== BP1477 (LysR family transcriptional regulator), Bordetella pertussis ==

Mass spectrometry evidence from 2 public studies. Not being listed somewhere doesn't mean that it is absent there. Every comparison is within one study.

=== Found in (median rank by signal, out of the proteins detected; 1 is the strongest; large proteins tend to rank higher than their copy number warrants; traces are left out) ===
- cultured cells — #1300 of 2300 (1 study)

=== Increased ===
- hfq deletion vs wild type, both in iron-depleted medium — Bordetella pertussis Tohama I cultured in Steiner-Scholte medium — quantified only in hfq mutant iron-depleted (n=4)
- iron-depleted vs iron-replete medium, hfq mutant — Bordetella pertussis Tohama I cultured in Steiner-Scholte medium — quantified only in hfq mutant iron-depleted (n=4)